JEQ12_007972 Protein disulfide-isomerase, Ovis aries

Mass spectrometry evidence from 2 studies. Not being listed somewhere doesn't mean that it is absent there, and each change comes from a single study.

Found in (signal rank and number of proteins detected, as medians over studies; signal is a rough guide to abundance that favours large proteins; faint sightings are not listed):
- liver [#49 of 4800 (1 study)]

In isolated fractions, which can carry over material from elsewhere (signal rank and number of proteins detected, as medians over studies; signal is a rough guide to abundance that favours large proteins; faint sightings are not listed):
- amniotic epithelial cells, microvesicle-depleted culture medium [#48 of 2100 (1 study)]
- amniotic epithelial cells, culture medium [#150 of 2400 (1 study)]